Dmel\CG10171, Transmembrane protein 19, Drosophila melanogaster

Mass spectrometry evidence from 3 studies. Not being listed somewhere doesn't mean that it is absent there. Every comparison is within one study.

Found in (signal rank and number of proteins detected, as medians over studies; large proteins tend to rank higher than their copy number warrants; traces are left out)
* testis: no. 1900 of 5700 (1 study)
* prepupa: no. 2900 of 6900 (1 study)

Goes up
* fat body of third instar Drosophila melanogaster larvae | POLγ exonuclease-deficient mtDNA mutator vs tamas wild-type control | 3.9x (n=4)
* Drosophila melanogaster prepupae | Lsp2 knockdown vs control | 4x (n=6)